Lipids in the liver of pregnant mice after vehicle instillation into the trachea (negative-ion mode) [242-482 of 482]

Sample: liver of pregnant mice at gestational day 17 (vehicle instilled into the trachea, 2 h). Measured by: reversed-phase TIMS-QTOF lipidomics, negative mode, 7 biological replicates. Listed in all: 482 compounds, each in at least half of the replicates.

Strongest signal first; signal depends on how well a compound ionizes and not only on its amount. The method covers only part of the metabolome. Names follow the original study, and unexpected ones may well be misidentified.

242. SM 21:0;O2/17:0
243. SL 17:0;O/17:0
244. PC 18:0_18:2;O
245. PE O-38:4
246. PE 19:0_20:4
247. Cer 21:0;O3/19:0;O
248. NAPE 22:6_20:4
249. PE 18:0_24:4
250. PC 17:1_17:1
251. SM 40:0;O3
252. NAPE 22:6_18:3
253. SM 21:1;O2/16:0
254. SM 20:0;O2/21:0
255. PC 17:1_22:6
256. NAPE 22:6_14:0
257. Cer 19:0;O2/21:1;O
258. PC 15:0_18:2
259. PC 18:2_22:5
260. FA 28:7
261. PI 16:0_20:5
262. PG 18:0_20:4
263. PS O-36:5
264. NAPE 22:6_17:1
265. Docosatetraenoic acid
266. PC 15:1_24:4
267. PC 16:0_18:2;O2
268. PC 40:4	found in 5 of 7
269. ST 28:1;O;Hex
270. PE O-20:1_18:2
271. HexCer 14:2;O2/26:0
272. PS 40:7
273. LPC 16:1
274. NAPE 20:1_18:0
275. PC 17:0_20:1
276. PG 18:3_20:5
277. Cer 44:1;O2
278. PG 20:5_22:6
279. Cer 16:0;O2/17:1
280. PI 18:0_20:4;O
281. PS 20:4_20:4
282. PS 17:0_22:6
283. PC 15:0_18:3
284. PS 20:0_18:2
285. PE 16:1_18:2
286. NAPE 19:0_22:6
287. LPE 18:2
288. Cer 18:1;O2/26:5
289. PG 16:1_18:3
290. PC 42:5
291. PC(16:0/5:0(CHO))
292. LNAPE 22:3/N-18:0
293. PG 18:2_18:2	found in 6 of 7
294. PE O-44:8
295. Inosine
296. PC 22:6_22:6
297. PC O-42:6
298. PE 16:0_20:4;O
299. NAPE 20:4_18:0	found in 4 of 7
300. PC 34:1	found in 4 of 7
301. PG O-32:1
302. PE 18:0_20:4;O
303. PG 16:0_18:3
304. PC 20:4_22:5
305. PC O-18:0_18:2
306. PC O-24:0_16:4
307. PS 18:2_20:4
308. Maltotriose
309. PE O-19:1_20:4
310. SM 34:0;O3
311. PE O-20:1_22:5	found in 6 of 7
312. PG 16:0_16:1
313. PC 40:3
314. CL 18:2_18:2_18:2_20:2
315. PC 18:0_20:4;O2
316. SM 41:0;O3
317. LPC 22:0
318. PE O-18:0_18:2
319. LPC 20:3
320. LPS 18:0
321. LPE O-20:1
322. PC 18:0_22:6;O
323. LPC 22:4
324. LPC 19:0
325. SL 16:0;O/15:0;O
326. Cer 18:0;O2/16:2	found in 6 of 7
327. PG 16:1_16:1
328. PC 16:0_20:4;O2
329. PC O-28:2_18:2	found in 6 of 7
330. FA 20:3
331. HexCer 14:2;O2/27:0
332. LPG 22:5
333. HexCer 18:0;O2/22:0
334. FA 24:5
335. PE O-22:1_22:6	found in 6 of 7
336. PC O-42:7
337. PG 16:2_20:4
338. LPG 18:2
339. PE 16:0_18:4
340. LPC O-16:0
341. PE 17:0_18:1
342. LPE O-16:1
343. Cer 21:0;O2/22:0;O
344. LPC 15:0
345. FA 24:6
346. PC 18:0_22:5;O
347. CL 16:1_18:2_18:2_18:2
348. PS 16:0_18:2
349. LPG 20:4
350. LPE 17:0
351. LPC 20:0
352. LPC 24:0	found in 5 of 7
353. Eicosatrienoic acid
354. Cer 17:0;O2/21:0;O
355. Cer 20:1;O2/21:0;O
356. PE 16:0_16:1
357. HexCer 14:2;O2/29:0
358. SM 21:0;O2/17:1	found in 4 of 7
359. NAPE 22:6_20:2	found in 4 of 7
360. Bilirubin
361. SL 17:1;O/16:1;O
362. Cer 21:0;O2/19:1
363. PE 18:0_22:6;O	found in 4 of 7
364. Cer 14:1;O2/30:0;O
365. CL 18:1_18:2_18:3_20:3
366. PC 22:4_22:6
367. LPC O-18:0
368. PC 20:2_22:6
369. Cholic acid
370. NAPE 22:5_18:2	found in 4 of 7
371. 9,10-EpOME
372. PC 8:0_27:0
373. LPS 20:4
374. 2-Hydroxypalmitic acid
375. SM 40:1;3O
376. LPC O-18:1
377. PI 37:5
378. LPG 18:1
379. 2-Hydroxystearic acid
380. PC 18:1_20:4;O2
381. PC 40:0
382. SM 41:1;O3
383. PA 16:0_18:2	found in 6 of 7
384. LPC 14:0
385. HexCer 22:1;O2/20:0
386. PS 37:4
387. CL 18:2_18:2_18:2_20:4
388. PC 16:0_4:0;COOH
389. PC O-24:3_16:1	found in 6 of 7
390. LPC O-20:0	found in 6 of 7
391. FA 18:1;O	found in 6 of 7
392. LPC 20:5
393. PS 7:0_18:0
394. Cer 14:0;O2/19:2;O	found in 5 of 7
395. SL 16:0;O/15:1;O
396. PS 11:0_16:0
397. PC 42:7	found in 5 of 7
398. LPE 19:0
399. GM3 42:1;2O	found in 6 of 7
400. PG 16:3_22:6
401. PGPC
402. Cer 42:2;O3
403. PC 18:0_18:2;O2
404. NAPE 20:4_18:4
405. Hex2Cer 42:1;O2	found in 6 of 7
406. PAz-PC
407. FA 30:0
408. PC 30:1	found in 4 of 7
409. Hex3Cer 40:1;O2	found in 6 of 7
410. PC 18:5_26:6
411. Maltotetraose
412. HexCer 44:1;O2
413. 11-HETE
414. PE O-20:0_22:4
415. Melibiose	found in 6 of 7
416. LPS 22:6
417. LPC 24:1
418. 3-Oxostearic acid
419. PE 16:0_20:5;O
420. PG 16:3_20:4
421. PG 18:4_22:6
422. PC 18:0_20:4;O3	found in 6 of 7
423. PC 16:0_4:0;O2
424. PG O-38:4
425. CL 18:1_18:2_18:2_22:6
426. LPG 22:4
427. PE 20:0_22:5
428. FA 29:0
429. Hex3Cer 42:2;O2	found in 6 of 7
430. FA 24:4
431. LPE 16:1
432. LPC 20:1
433. LPC 20:2
434. CL 18:2_18:2_18:2_18:3	found in 5 of 7
435. Hex2Cer 42:2;O2	found in 5 of 7
436. FA 16:0
437. CL 18:1_18:1_18:2_18:2
438. PE O-24:2_22:6	found in 4 of 7
439. PC 18:1_20:4;O3	found in 6 of 7
440. CL 18:2_18:2_18:2_22:6
441. Hex3Cer 42:1;O2	found in 5 of 7
442. NAPE 22:6_18:4
443. PC 20:5_22:6
444. SL 16:1;O/16:1;O
445. 19,20-DiHDPA
446. Cer 19:1;O3/23:1;O
447. Cer 19:0;O2/17:0;O
448. PC 40:6
449. NAPE 18:0_19:1	found in 6 of 7
450. PE 18:0_22:3	found in 4 of 7
451. PC 38:6
452. Protoporphyrin
453. 20-HDoHE
454. LPG 18:0
455. CL 16:1_18:1_18:2_18:2
456. CL 18:2_18:2_18:2_22:5	found in 6 of 7
457. Cer 15:0;O2/26:1
458. PC 34:2
459. Hexadecanedioic acid
460. PC O-28:3_22:6	found in 6 of 7
461. PC 18:1_18:1;O3
462. HexCer 21:1;O3/21:0;O
463. PC 18:1/16:0	found in 6 of 7
464. FAHFA 14:0/16:0	found in 5 of 7
465. PE 16:0_18:2;O	found in 6 of 7
466. PC O-22:1_22:6
467. HexCer 44:2;O2
468. PC 44:6	found in 6 of 7
469. PC 10:0_18:4
470. PC 16:0_20:3;O3
471. PC 16:0_18:1;O3
472. HexCer 14:2;O2/30:1
473. LPE 20:1	found in 6 of 7
474. PC 13:1_18:5	found in 5 of 7
475. Arachidonic acid
476. PS 14:0_22:4
477. Adenosine 2'-monophosphate	found in 4 of 7
478. 11,12-EET	found in 5 of 7
479. PC 20:3_20:3	found in 5 of 7
480. PC 8:0_16:0
481. 4-O-beta-Galactopyranosyl-mannopyranose	found in 4 of 7
482. PC 18:1_20:5;O3	found in 5 of 7